# SM 34:1;O2

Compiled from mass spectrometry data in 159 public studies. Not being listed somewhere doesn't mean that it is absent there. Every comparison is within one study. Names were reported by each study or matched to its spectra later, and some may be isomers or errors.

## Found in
• blood plasma (Homo sapiens) [26 studies]
• blood serum (Mus musculus) [11 studies]
• liver (Mus musculus) [9 studies]
• blood plasma (Mus musculus) [9 studies]
• blood serum (Homo sapiens) [8 studies]
• heart (Mus musculus) [6 studies]
• urine (Homo sapiens) [4 studies]
• blood plasma (Rattus norvegicus) [4 studies]
• feces (Homo sapiens) [3 studies]
• feces (Mus musculus) [3 studies]
• cecal contents (Mus musculus) [3 studies]
• bone marrow-derived macrophages (Mus musculus) [3 studies]
• blood serum (Rattus norvegicus) [3 studies]
• breast cancer cell lines (Homo sapiens) [2 studies]
• kidney cancer cell lines (Homo sapiens) [2 studies]
• liver cancer cell lines (Homo sapiens) [2 studies]
• prostate cancer cell lines (Homo sapiens) [2 studies]
• stomach cancer cell lines (Homo sapiens) [2 studies]
• thyroid cancer cells (Homo sapiens) [2 studies]
• urinary tract cancer cells (Homo sapiens) [2 studies]
• liver (Homo sapiens) [2 studies]
• left ventricle (Homo sapiens) [2 studies]
• MIA PaCa-2 cells (Homo sapiens) [2 studies]
• C2C12 cells (Mus musculus) [2 studies]
• brain (Mus musculus) [2 studies]
• ear skin (Mus musculus) [2 studies]
• peritoneal macrophages (Mus musculus) [2 studies]
• lung (Mus musculus) [2 studies]
• right ventricle (Rattus norvegicus) [2 studies]
• cultured cells (Trypanosoma brucei brucei) [2 studies]
• feces (microbial community with Homo sapiens) [2 studies]
• blood plasma (Bos taurus) [1 study]
• uterine flush (Bos taurus) [1 study]
• follicular fluid (Bos taurus) [1 study]
• blood serum (Bos taurus) [1 study]
• skeletal muscle (Bos taurus) [1 study]
• duodenum (Canis lupus familiaris) [1 study]
• ileum (Canis lupus familiaris) [1 study]
• MDCK cells (Canis lupus familiaris) [1 study]
• 17CM98 cells (Canis lupus familiaris) [1 study]
• Abram cells (Canis lupus familiaris) [1 study]
• Angus cells (Canis lupus familiaris) [1 study]
• Bliley cells (Canis lupus familiaris) [1 study]
• C2 cells (Canis lupus familiaris) [1 study]
• CML10C2 cells (Canis lupus familiaris) [1 study]
• CML6M cells (Canis lupus familiaris) [1 study]
• CMT12 cells (Canis lupus familiaris) [1 study]
• CMT27 cells (Canis lupus familiaris) [1 study]
• CTAC cells (Canis lupus familiaris) [1 study]
• Cindy-HSA cells (Canis lupus familiaris) [1 study]
• D17 cells (Canis lupus familiaris) [1 study]
• DH82 cells (Canis lupus familiaris) [1 study]
• Den-HSA cells (Canis lupus familiaris) [1 study]
• Gracie cells (Canis lupus familiaris) [1 study]
• HMPOS cells (Canis lupus familiaris) [1 study]
• Jones cells (Canis lupus familiaris) [1 study]
• Kinsey cells (Canis lupus familiaris) [1 study]
• McKinley cells (Canis lupus familiaris) [1 study]
• Moresco cells (Canis lupus familiaris) [1 study]
• Nike cells (Canis lupus familiaris) [1 study]
• OS24 cells (Canis lupus familiaris) [1 study]
• OSA8 cells (Canis lupus familiaris) [1 study]
• PARKS cells (Canis lupus familiaris) [1 study]
• SB cells (Canis lupus familiaris) [1 study]
• STSA-1 cells (Canis lupus familiaris) [1 study]
• Tyler1 cells (Canis lupus familiaris) [1 study]
• Tyler2 cells (Canis lupus familiaris) [1 study]
• Yamane cells (Canis lupus familiaris) [1 study]
• skeletal muscle (Danio rerio) [1 study]
• whole body (Haemonchus contortus) [1 study]
• autonomic ganglia cancer cell lines (Homo sapiens) [1 study]
• biliary tract cancer cell lines (Homo sapiens) [1 study]
• bone cancer cell lines (Homo sapiens) [1 study]
• central nervous system cancer cell lines (Homo sapiens) [1 study]
• endometrium cancer cell lines (Homo sapiens) [1 study]
• haematopoietic and lymphoid cancer cell lines (Homo sapiens) [1 study]
• large intestine cancer cell lines (Homo sapiens) [1 study]
• lung cancer cell lines (Homo sapiens) [1 study]
• esophagus cancer cell lines (Homo sapiens) [1 study]
• ovary cancer cell lines (Homo sapiens) [1 study]
• pancreas cancer cell lines (Homo sapiens) [1 study]
• pleura cancer cell lines (Homo sapiens) [1 study]
• salivary gland cancer cell lines (Homo sapiens) [1 study]
• skin cancer cell lines (Homo sapiens) [1 study]
• soft tissue cancer cell lines (Homo sapiens) [1 study]
• upper aerodigestive tract cancer cell lines (Homo sapiens) [1 study]
• HEK293 cells (Homo sapiens) [1 study]
• MDA-MB-468 cells (Homo sapiens) [1 study]
• SKOV3IP1 cells (Homo sapiens) [1 study]
• adipocytes (Homo sapiens) [1 study]
• kidney (Homo sapiens) [1 study]
• bronchoalveolar lavage fluid (Homo sapiens) [1 study]
• AML cell lines (Homo sapiens) [1 study]
• B-cell ALL cell lines (Homo sapiens) [1 study]
• B-cell lymphoma cell lines (Homo sapiens) [1 study]
• CML cell lines (Homo sapiens) [1 study]
• Ewing sarcoma cell lines (Homo sapiens) [1 study]
• T-cell ALL cell lines (Homo sapiens) [1 study]
• T-cell lymphoma cell lines (Homo sapiens) [1 study]
• bile duct cancer cell lines (Homo sapiens) [1 study]
• chondrosarcoma cell lines (Homo sapiens) [1 study]
• colorectal cancer cell lines (Homo sapiens) [1 study]
• endometrial cancer cell lines (Homo sapiens) [1 study]
• esophageal cancer cell lines (Homo sapiens) [1 study]
• giant cell tumor cells (Homo sapiens) [1 study]
• glioma cells (Homo sapiens) [1 study]
• other leukemia cell lines (Homo sapiens) [1 study]
• NSCLC cell lines (Homo sapiens) [1 study]
• small cell lung cancer cells (Homo sapiens) [1 study]
• Burkitt lymphoma cell lines (Homo sapiens) [1 study]
• diffuse large B-cell lymphoma cell lines (Homo sapiens) [1 study]
• Hodgkin lymphoma cell lines (Homo sapiens) [1 study]
• medulloblastoma cell lines (Homo sapiens) [1 study]
• melanoma cell lines (Homo sapiens) [1 study]
• mesothelioma cell lines (Homo sapiens) [1 study]
• multiple myeloma cells (Homo sapiens) [1 study]
• neuroblastoma cell lines (Homo sapiens) [1 study]
• osteosarcoma cell lines (Homo sapiens) [1 study]
• ovarian cancer cell lines (Homo sapiens) [1 study]
• pancreatic cancer cell lines (Homo sapiens) [1 study]
• soft tissue sarcoma cells (Homo sapiens) [1 study]
• upper aerodigestive cancer cells (Homo sapiens) [1 study]
• K562 cells (Homo sapiens) [1 study]
• tongue (Homo sapiens) [1 study]
• CD4+ T cells (Homo sapiens) [1 study]
• subcutaneous adipose tissue (Homo sapiens) [1 study]
• visceral adipose tissue (Homo sapiens) [1 study]
• jejunum lumen (Homo sapiens) [1 study]
• 22Rv1 cells (Homo sapiens) [1 study]
• BE(2) cells (Homo sapiens) [1 study]
• CHLA-122 cells (Homo sapiens) [1 study]
• CHLA-15 cells (Homo sapiens) [1 study]
• induced pluripotent stem cells (Homo sapiens) [1 study]
• pluripotent stem cells (Homo sapiens) [1 study]
• definitive endoderm (Homo sapiens) [1 study]
• anterior foregut endoderm (Homo sapiens) [1 study]
• lung progenitor cells (Homo sapiens) [1 study]
• HCT116 cells (Homo sapiens) [1 study]
• HepG2 cells (Homo sapiens) [1 study]
• prostate cell lines (Homo sapiens) [1 study]
• stool (Homo sapiens) [1 study]
• neutrophils (Homo sapiens) [1 study]
• thyroid (Homo sapiens) [1 study]
• fallopian tube epithelial cells (Homo sapiens) [1 study]
• ovarian cancer cells (Homo sapiens) [1 study]
• A375 cells (Homo sapiens) [1 study]
• cerebrospinal fluid (Homo sapiens) [1 study]
• aortic valve (Homo sapiens) [1 study]
• PANC-1 cells (Homo sapiens) [1 study]
• frontal cortex (Homo sapiens) [1 study]
• blood (Homo sapiens) [1 study]
• vitreous humor (Homo sapiens) [1 study]
• Hep3B cells (Homo sapiens) [1 study]
• RCC4 cells (Homo sapiens) [1 study]
• white adipose tissue (Homo sapiens) [1 study]
• A549 cells (Homo sapiens) [1 study]
• juvenile whole animal (Metacarcinus magister) [1 study]
• adrenal gland (Mus musculus) [1 study]
• brown adipose tissue (Mus musculus) [1 study]
• eye (Mus musculus) [1 study]
• kidney (Mus musculus) [1 study]
• skeletal muscle (Mus musculus) [1 study]
• small intestine (Mus musculus) [1 study]
• testis (Mus musculus) [1 study]
• white adipose tissue (Mus musculus) [1 study]
• proximal small intestine (Mus musculus) [1 study]
• distal small intestine (Mus musculus) [1 study]
• gastric antrum (Mus musculus) [1 study]
• gastric corpus (Mus musculus) [1 study]
• cecal contents (Mus musculus with Clostridioides difficile) [1 study]
• small intestine contents (Mus musculus) [1 study]
• blood plasma (Mus musculus with Plasmodium chabaudi) [1 study]
• cecum (Mus musculus with Escherichia coli) [1 study]
• cecum (Mus musculus) [1 study]
• retina (Mus musculus) [1 study]
• spleen B cells (Mus musculus) [1 study]
• macrophages (Mus musculus) [1 study]
• lung airways (Mus musculus) [1 study]
• blood serum (Mus musculus with Toxoplasma gondii) [1 study]
• cultured kidney cells (Mus musculus) [1 study]
• colon contents (Mus musculus) [1 study]
• adipose tissue (Mus musculus) [1 study]
• embryonic liver (Mus musculus) [1 study]
• embryonic cerebrospinal fluid (Mus musculus) [1 study]
• colon mucosa (Mus musculus) [1 study]
• stomach contents (Mus musculus) [1 study]
• proximal small intestine contents (Mus musculus) [1 study]
• mid small intestine contents (Mus musculus) [1 study]
• distal small intestine contents (Mus musculus) [1 study]
• liver tumor (Mus musculus) [1 study]
• bronchoalveolar lavage fluid (Mus musculus) [1 study]
• CD8+ T cells (Mus musculus) [1 study]
• mPDAC1 cells (Mus musculus) [1 study]
• pancreatic tumor cancer cells (Mus musculus) [1 study]
• pancreatic cancer cells (Mus musculus) [1 study]
• cerebral cortex (Mus musculus) [1 study]
• gastrocnemius muscle (Mus musculus) [1 study]
• cultured cells (Mycoplasma mycoides) [1 study]
• blood serum (Oncorhynchus mykiss) [1 study]
• hippocampus (Rattus norvegicus) [1 study]
• cortex (Rattus norvegicus) [1 study]
• hypothalamus (Rattus norvegicus) [1 study]
• gastrocnemius muscle (Rattus norvegicus) [1 study]
• skeletal muscle (vastus lateralis) (Rattus norvegicus) [1 study]
• heart (Rattus norvegicus) [1 study]
• kidney (Rattus norvegicus) [1 study]
• adrenal gland (Rattus norvegicus) [1 study]
• colon (Rattus norvegicus) [1 study]
• spleen (Rattus norvegicus) [1 study]
• ovary (Rattus norvegicus) [1 study]
• lung (Rattus norvegicus) [1 study]
• small intestine (Rattus norvegicus) [1 study]
• liver (Rattus norvegicus) [1 study]
• brown adipose tissue (Rattus norvegicus) [1 study]
• white adipose tissue (Rattus norvegicus) [1 study]
• vena cava (Rattus norvegicus) [1 study]
• optic chiasm (Xenopus laevis) [1 study]
• optic tectum (Xenopus laevis) [1 study]

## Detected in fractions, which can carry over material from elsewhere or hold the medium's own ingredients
• culture medium (Cricetulus griseus) [1 study]
• blood plasma, HDL (Homo sapiens) [1 study]
• culture medium (Homo sapiens) [1 study]
• frontal cortex, extracellular vesicles (Homo sapiens) [1 study]
• gastric antrum, isolated glands (Mus musculus) [1 study]
• gastric corpus, isolated glands (Mus musculus) [1 study]
• endothelial cells, extracellular vesicles (Mus musculus) [1 study]
• skeletal muscle, mitochondria (Mus musculus) [1 study]
• kidney cortex, mitochondria (Rattus norvegicus) [1 study]

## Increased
• human A375 melanoma cells | ranolazine vs no ranolazine, in vemurafenib-resistant cells | 1.8× (n=4)
• tricuspid aortic valve tissue from female patients with fibro-calcific aortic valve disease | calcific vs mildly diseased section | 1.6× (n=6)
• cardiac puncture plasma of male C57BL/6J mice | high-fat diet vs chow diet | 1.9× (n=8)
• portal vein plasma of male C57BL/6J mice | high-fat diet vs chow diet | 1.9× (n=8)
• serum of adult male C57BL/6 mice | Toxoplasma gondii infection (7 weeks) vs uninfected | 1.9× (n=8)
• serum of adult male C57BL/6 mice | Toxoplasma gondii infection (9 weeks) vs uninfected | 1.9× (n=8)
• cecal content of cefoperazone-treated adult C57BL/6 mice | 30 h after C. difficile challenge vs before challenge | 2.9× (n=7)
• ear skin of mice at 10 weeks of age | Spade vs wild type at 10 weeks | 1.7× (n=3)
• KrasG12D; Trp53-null mouse pancreatic ductal adenocarcinoma cells (mPDAC1) cultured in RPMI-1640 | lipid-depleted vs lipid-replete serum, in RPMI | 2.1× (n=3)

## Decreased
• human A549 lung cancer cells | 10 µM fumonisin B1 vs vehicle | 2.2× (n=3)
• plasma of Ldlr-/- mice fed a 60% high-fat diet for 16 weeks | myriocin vs no myriocin, both on cis-unsaturated high-fat diet | 1.8× (n=5)
• plasma of Ldlr-/- mice fed a 60% high-fat diet for 16 weeks | myriocin vs no myriocin, both on trans-unsaturated high-fat diet | 1.6× (n=5)
• stool of people with primary Clostridioides difficile infection | week 4 vs week 1 after diagnosis | 1.7× (n=36)
• mouse pancreatic ductal adenocarcinoma mPDAC1 cells cultured in RPMI | alpha-eleostearic acid (50 uM, 24 h) vs vehicle, in RPMI | 2.1× (n=3)
• mouse pancreatic ductal adenocarcinoma mPDAC1 cells cultured in tumor interstitial fluid medium (TIFM) | alpha-eleostearic acid (50 uM, 24 h) vs vehicle, in TIFM | 1.9× (n=3)
• urine of adult human donors | Alport syndrome vs diabetic kidney disease | 1.9× (n=15)
• white adipose tissue of adult male F344 rats | 8 weeks of endurance training vs sedentary control | 1.8× (n=5)